# lpxA Acyl-[acyl-carrier-protein]--UDP-N-acetylglucosamine O-acyltransferase in Bordetella pertussis

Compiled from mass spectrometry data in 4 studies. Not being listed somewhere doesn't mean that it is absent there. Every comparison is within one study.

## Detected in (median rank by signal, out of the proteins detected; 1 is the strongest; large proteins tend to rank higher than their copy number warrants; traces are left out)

• cultured cells; rank 940 of 1500 (3 studies, 650 to 1200)

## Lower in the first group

• Bordetella pertussis Tohama I cultured in Steiner-Scholte medium | iron-depleted vs iron-replete medium, wild type | quantified only in WT iron-replete (n=4)
• Bordetella pertussis Tohama I cultured in Steiner-Scholte medium | iron-depleted vs iron-replete medium, hfq mutant | quantified only in hfq mutant iron-replete (n=4)